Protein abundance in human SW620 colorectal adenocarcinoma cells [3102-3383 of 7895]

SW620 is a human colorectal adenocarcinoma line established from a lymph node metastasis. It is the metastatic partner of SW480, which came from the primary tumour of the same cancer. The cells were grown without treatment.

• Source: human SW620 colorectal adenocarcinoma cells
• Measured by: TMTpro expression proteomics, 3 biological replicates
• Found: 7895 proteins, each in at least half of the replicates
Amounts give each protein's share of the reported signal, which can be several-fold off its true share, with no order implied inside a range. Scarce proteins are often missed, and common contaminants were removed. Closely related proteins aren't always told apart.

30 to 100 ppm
gene name	name
AAR2	Protein AAR2 homolog
ABCD1	ATP-binding cassette sub-family D member 1
ACTR10	Actin-related protein 10
ADAM17	Disintegrin and metalloproteinase domain-containing protein 17
ADPGK	ADP-dependent glucokinase
AFAP1L2	Actin filament-associated protein 1-like 2
AFTPH	Aftiphilin
AIDA	Axin interactor, dorsalization-associated protein
AIF1L	Allograft inflammatory factor 1-like
AK6	Adenylate kinase isoenzyme 6
AKAP17A	A-kinase anchor protein 17A
ANK3	Ankyrin-3
ANKMY2	Ankyrin repeat and MYND domain-containing protein 2
APOBEC3C	DNA dC->dU-editing enzyme APOBEC-3C
ARHGEF16	Rho guanine nucleotide exchange factor 16
ASF1A	Histone chaperone ASF1A
ATAD2	ATPase family AAA domain-containing protein 2
ATG16L1	Autophagy-related protein 16-1
ATL2	Atlastin-2
ATL3	Atlastin-3
ATP11A	Phospholipid-transporting ATPase IH
AUH	Methylglutaconyl-CoA hydratase, mitochondrial
BACC1	BPTF-associated chromatin complex component 1
BCAR1	Breast cancer anti-estrogen resistance protein 1
BCL9L	B-cell CLL/lymphoma 9-like protein
BRI3BP	BRI3-binding protein
C19orf53	Leydig cell tumor 10 kDa protein homolog
CAMSAP1	Calmodulin-regulated spectrin-associated protein 1
CARMIL1	F-actin-uncapping protein LRRC16A
CASP2	Caspase-2
CASP6	Caspase-6
CBX4	E3 SUMO-protein ligase CBX4
CCDC22	Coiled-coil domain-containing protein 22
CD44	CD44 antigen
CDC40	Pre-mRNA-processing factor 17
CDC42BPB	Serine/threonine-protein kinase MRCK beta
CDK8	Cyclin-dependent kinase 8
CHCHD2	Coiled-coil-helix-coiled-coil-helix domain-containing protein 2
CHD1L	Chromodomain-helicase-DNA-binding protein 1-like
CHD2	Chromodomain-helicase-DNA-binding protein 2
CHLSN	Protein cholesin
CIP2A	Protein CIP2A
CKAP2	Cytoskeleton-associated protein 2
CKS1B	Cyclin-dependent kinases regulatory subunit 1
CLTB	Clathrin light chain B
CMIP	C-Maf-inducing protein
COASY	Bifunctional coenzyme A synthase
COG1	Conserved oligomeric Golgi complex subunit 1
COPS7A	COP9 signalosome complex subunit 7a
CPSF4	Cleavage and polyadenylation specificity factor subunit 4
CRELD2	Protein disulfide isomerase CRELD2
CRKL	Crk-like protein
CRLF3	Cytokine receptor-like factor 3
CRYZL1	Quinone oxidoreductase-like protein 1
DCP1A	mRNA-decapping enzyme 1A
DHFR	Dihydrofolate reductase
DHTKD1	2-oxoadipate dehydrogenase complex component E1
DHX37	Probable ATP-dependent RNA helicase DHX37
DHX57	Putative ATP-dependent RNA helicase DHX57
DIS3L2	DIS3-like exonuclease 2
DLG3	Disks large homolog 3
DLGAP5	Disks large-associated protein 5
DNAJB12	DnaJ homolog subfamily B member 12
DOHH	Deoxyhypusine hydroxylase
DYNLRB1	Dynein light chain roadblock-type 1
ECT2	Protein ECT2
EHMT1	Histone-lysine N-methyltransferase EHMT1
EIF1AD	Probable RNA-binding protein EIF1AD
EIF4G3	Eukaryotic translation initiation factor 4 gamma 3
EIPR1	EARP and GARP complex-interacting protein 1
EMC10	ER membrane protein complex subunit 10
EML2	Echinoderm microtubule-associated protein-like 2
ENDOG	Endonuclease G, mitochondrial
ERAL1	GTPase Era, mitochondrial
ERCC2	General transcription and DNA repair factor IIH helicase subunit XPD
ERCC6L	DNA excision repair protein ERCC-6-like
ERLEC1	Endoplasmic reticulum lectin 1
ETFDH	Electron transfer flavoprotein-ubiquinone oxidoreductase, mitochondrial
EZH2	Histone-lysine N-methyltransferase EZH2
FAAH	Fatty-acid amide hydrolase 1
FAM3C	Protein FAM3C
FAM83H	Protein FAM83H
FARP1	FERM, ARHGEF and pleckstrin domain-containing protein 1
FKBP15	FK506-binding protein 15
FMNL2	Formin-like protein 2
FSAF1	40S small subunit processome assembly factor 1
FUNDC2	FUN14 domain-containing protein 2
FXN	Frataxin, mitochondrial
GADD45GIP1	Large ribosomal subunit protein mL64
GATD1	Glutamine amidotransferase-like class 1 domain-containing protein 1
GBF1	Golgi-specific brefeldin A-resistance guanine nucleotide exchange factor 1
GCA	Grancalcin
GDA	Guanine deaminase
GET4	Golgi to ER traffic protein 4 homolog
GGPS1	Geranylgeranyl pyrophosphate synthase
GLE1	mRNA export factor GLE1
GLMN	Glomulin
GMPPB	Mannose-1-phosphate guanylyltransferase catalytic subunit beta
GNPAT	Dihydroxyacetone phosphate acyltransferase
GPATCH1	G patch domain-containing protein 1
GPRIN1	G protein-regulated inducer of neurite outgrowth 1
GTF3A	Transcription factor IIIA
H2BC14	Histone H2B type 1-M
HARS2	Histidine--tRNA ligase, mitochondrial
HAUS6	HAUS augmin-like complex subunit 6
HIRA	Protein HIRA
HLCS	Biotin--protein ligase
HSPA13	Heat shock 70 kDa protein 13
IFT25	Intraflagellar transport protein 25 homolog
ITGA1	Integrin alpha-1
ITGA2	Integrin alpha-2
ITGAV	Integrin alpha-V
JAG1	Protein jagged-1
JMJD1C	Probable JmjC domain-containing histone demethylation protein 2C
KCMF1	E3 ubiquitin-protein ligase KCMF1
KCNAB2	Voltage-gated potassium channel subunit beta-2
KIAA1143	Uncharacterized protein KIAA1143
KIF13B	Kinesin-like protein KIF13B
KIF23	Kinesin-like protein KIF23
KIF3B	Kinesin-like protein KIF3B
KIZ	Centrosomal protein kizuna
KYAT1	Kynurenine--oxoglutarate transaminase 1
LAMP2	Lysosome-associated membrane glycoprotein 2
LARP4B	La-related protein 4B
LGALS8	Galectin-8
LNPK	Endoplasmic reticulum junction formation protein lunapark
LSM3	U6 snRNA-associated Sm-like protein LSm3
LZTFL1	Leucine zipper transcription factor-like protein 1
MACC1	Metastasis-associated in colon cancer protein 1
MAEA	E3 ubiquitin-protein transferase MAEA
MAK16	Protein MAK16 homolog
MALT1	Mucosa-associated lymphoid tissue lymphoma translocation protein 1
MAP7	Ensconsin
MAPK3	Mitogen-activated protein kinase 3
MAPKAPK2	MAP kinase-activated protein kinase 2
MAX	Protein max
MECP2	Methyl-CpG-binding protein 2
MECR	Enoyl-[acyl-carrier-protein] reductase, mitochondrial
MED17	Mediator of RNA polymerase II transcription subunit 17
MGRN1	E3 ubiquitin-protein ligase MGRN1
MIA2	Melanoma inhibitory activity protein 2
MINPP1	Multiple inositol polyphosphate phosphatase 1
MORC2	ATPase MORC2
MPG	DNA-3-methyladenine glycosylase
MRPL13	Large ribosomal subunit protein uL13m
MRPL21	Large ribosomal subunit protein bL21m
MRPL50	Large ribosomal subunit protein mL50
MRPL55	Large ribosomal subunit protein mL55
MTCL2	Microtubule cross-linking factor 2
MVD	Diphosphomevalonate decarboxylase
MVK	Mevalonate kinase
MYEF2	Myelin expression factor 2
MYH7B	Myosin-7B
NACC1	Nucleus accumbens-associated protein 1
NADSYN1	Glutamine-dependent NAD(+) synthetase
NBN	Nibrin
NCAPD3	Condensin-2 complex subunit D3
NDUFAF1	Complex I intermediate-associated protein 30, mitochondrial
NDUFB3	NADH dehydrogenase [ubiquinone] 1 beta subcomplex subunit 3
NDUFB4	NADH dehydrogenase [ubiquinone] 1 beta subcomplex subunit 4
NDUFB6	NADH dehydrogenase [ubiquinone] 1 beta subcomplex subunit 6
NEDD4L	E3 ubiquitin-protein ligase NEDD4-like
NELFCD	Negative elongation factor C/D
NKD1	Protein naked cuticle homolog 1
NMNAT3	Nicotinamide/nicotinic acid mononucleotide adenylyltransferase 3
NPC2	NPC intracellular cholesterol transporter 2
NPEPL1	Probable aminopeptidase NPEPL1
NPM3	Nucleoplasmin-3
NSD2	Histone-lysine N-methyltransferase NSD2
NTMT1	N-terminal Xaa-Pro-Lys N-methyltransferase 1
NUBP2	Cytosolic Fe-S cluster assembly factor NUBP2
NUDT1	Oxidized purine nucleoside triphosphate hydrolase
NUMB	Protein numb homolog
NUP43	Nucleoporin Nup43
OCIAD1	OCIA domain-containing protein 1
OCLN	Occludin
OTUD6B	Deubiquitinase OTUD6B
OXA1L	Mitochondrial inner membrane protein OXA1L
PALM2AKAP2	PALM2-AKAP2 fusion protein
PAXBP1	PAX3- and PAX7-binding protein 1
PCCB	Propionyl-CoA carboxylase beta chain, mitochondrial
PCNT	Pericentrin
PDPK1	3-phosphoinositide-dependent protein kinase 1
PLK1	Serine/threonine-protein kinase PLK1
PLOD1	Procollagen-lysine,2-oxoglutarate 5-dioxygenase 1
PLXNA1	Plexin-A1
PML	Protein PML
PODXL	Podocalyxin
POLE	DNA polymerase epsilon catalytic subunit A
POLG	DNA polymerase subunit gamma-1
POLR3E	DNA-directed RNA polymerase III subunit RPC5
PPIL2	RING-type E3 ubiquitin-protein ligase PPIL2
PPP2R5A	Serine/threonine-protein phosphatase 2A 56 kDa regulatory subunit alpha isoform
PPP3R1	Calcineurin subunit B type 1
PPP4R1	Serine/threonine-protein phosphatase 4 regulatory subunit 1
PRKAB1	5'-AMP-activated protein kinase subunit beta-1
PRNP	Major prion protein
PTBP2	Polypyrimidine tract-binding protein 2
PTER	N-acetyltaurine hydrolase
PWP1	Periodic tryptophan protein 1 homolog
RABEPK	Rab9 effector protein with kelch motifs
RABL6	Rab-like protein 6
RAI1	Retinoic acid-induced protein 1
RBBP9	Serine hydrolase RBBP9
RBM47	RNA-binding protein 47
RBMS1	RNA-binding motif, single-stranded-interacting protein 1
RBPJ	Recombining binding protein suppressor of hairless
RCC1L	RCC1-like G exchanging factor-like protein
REXO4	RNA exonuclease 4
RFK	Riboflavin kinase
RHOT2	Mitochondrial Rho GTPase 2
RIC8A	Chaperone Ric-8A
RIOK3	Serine/threonine-protein kinase RIO3
RIPK1	Receptor-interacting serine/threonine-protein kinase 1
RMDN3	Regulator of microtubule dynamics protein 3
RMND1	Required for meiotic nuclear division protein 1 homolog
RPP40	Ribonuclease P protein subunit p40
RPTOR	Regulatory-associated protein of mTOR
RTN4IP1	NAD(P)H oxidoreductase RTN4IP1, mitochondrial
SAP30	Histone deacetylase complex subunit SAP30
SCAF1	Splicing factor, arginine/serine-rich 19
SCAF8	SR-related and CTD-associated factor 8
SEC62	Translocation protein SEC62
SEL1L	Protein sel-1 homolog 1
SFSWAP	Splicing factor, suppressor of white-apricot homolog
SIRT1	NAD-dependent protein deacetylase sirtuin-1
SKIL	Ski-like protein
SLC25A12	Electrogenic aspartate/glutamate antiporter SLC25A12, mitochondrial
SLC25A22	Mitochondrial glutamate carrier 1
SLC30A9	Proton-coupled zinc antiporter SLC30A9, mitochondrial
SLC38A2	Sodium-coupled neutral amino acid symporter 2
SLC4A7	Sodium bicarbonate cotransporter 3
SMYD5	Protein-lysine N-trimethyltransferase SMYD5
SOAT1	Sterol O-acyltransferase 1
SORBS2	Sorbin and SH3 domain-containing protein 2
SOX9	Transcription factor SOX-9
SPAST	Spastin
SPATS2	Spermatogenesis-associated serine-rich protein 2
SPC25	Kinetochore protein Spc25
SPECC1L	Cytospin-A
SPIN1	Spindlin-1
SPINT2	Kunitz-type protease inhibitor 2
SQSTM1	Sequestosome-1
SRBD1	S1 RNA-binding domain-containing protein 1
SRGAP2	SLIT-ROBO Rho GTPase-activating protein 2
SSU72	RNA polymerase II subunit A C-terminal domain phosphatase SSU72
STUB1	E3 ubiquitin-protein ligase CHIP
TAF6	Transcription initiation factor TFIID subunit 6
TAF7	Transcription initiation factor TFIID subunit 7
TAOK1	Serine/threonine-protein kinase TAO1
TAX1BP3	Tax1-binding protein 3
TBC1D23	TBC1 domain family member 23
TELO2	Telomere length regulation protein TEL2 homolog
TIA1	Cytotoxic granule associated RNA binding protein TIA1
TIMELESS	Protein timeless homolog
TIMM21	Mitochondrial import inner membrane translocase subunit Tim21
TIMMDC1	Complex I assembly factor TIMMDC1, mitochondrial
TMEM209	Transmembrane protein 209
TMEM87A	Transmembrane protein 87A
TNRC6B	Trinucleotide repeat-containing gene 6B protein
TOR1AIP2	Torsin-1A-interacting protein 2
TPRKB	EKC/KEOPS complex subunit TPRKB
TRAPPC3	Trafficking protein particle complex subunit 3
TRIM56	E3 ubiquitin-protein ligase TRIM56
TRIP4	Activating signal cointegrator 1
TRUB1	Pseudouridylate synthase TRUB1
TSEN34	tRNA-splicing endonuclease subunit Sen34
TSR2	Pre-rRNA-processing protein TSR2 homolog
UBA5	Ubiquitin-like modifier-activating enzyme 5
UBE2R2	Ubiquitin-conjugating enzyme E2 R2
UPF2	Regulator of nonsense transcripts 2
USP3	Ubiquitin carboxyl-terminal hydrolase 3
VAMP8	Vesicle-associated membrane protein 8
VPS33A	Vacuolar protein sorting-associated protein 33A
VPS33B	Vacuolar protein sorting-associated protein 33B
XPNPEP3	Xaa-Pro aminopeptidase 3
XRN1	5'-3' exoribonuclease 1
YBX3	Y-box-binding protein 3
YRDC	Threonylcarbamoyl-AMP synthase
ZFPL1	Zinc finger protein-like 1
ZNF830	Zinc finger protein 830
ZNF845	Zinc finger protein 845